Transmembrane 9 superfamily member 4 (TMN4) in Arabidopsis thaliana

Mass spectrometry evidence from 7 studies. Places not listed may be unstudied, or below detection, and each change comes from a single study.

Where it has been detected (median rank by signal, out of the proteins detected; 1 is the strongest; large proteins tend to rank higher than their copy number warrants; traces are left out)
• mature pollen; #2500 of 3700 (1 study)
• cell suspension culture; #3300 of 4800 (1 study)
• seed; #4700 of 7800 (1 study)

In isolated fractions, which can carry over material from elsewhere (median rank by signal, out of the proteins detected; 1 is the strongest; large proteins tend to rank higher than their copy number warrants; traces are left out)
• shoot, thylakoids; #310 of 2600 (1 study)
• root, plasma membrane; #1200 of 4800 (1 study)
• seed, monosomes; #1700 of 6300 (1 study)

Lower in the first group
• seeds of Arabidopsis thaliana accession Col-0; imbibed (48 h) vs after-ripened seeds, monosomal fraction: 5.6-fold (n=3)
• seeds of Arabidopsis thaliana accession Cvi-0; imbibed (48 h) vs after-ripened seeds, monosomal fraction: 5.9-fold (n=3)
• seeds of Arabidopsis thaliana accession Cvi-0 vs seeds of Arabidopsis thaliana accession Col-0; Cvi-0 vs Col-0, imbibed seeds, polysomal fraction: 2.4-fold (n=3)

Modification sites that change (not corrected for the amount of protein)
• K425 ubiquitination (K-ε-GG) (Q9FHT4): 10-day-old Arabidopsis thaliana seedlings; dexamethasone (10 µM, 6 h, VND7 induction) vs mock, in VND7-VP16-GR line: quantified only in VND7 DEX (n=4)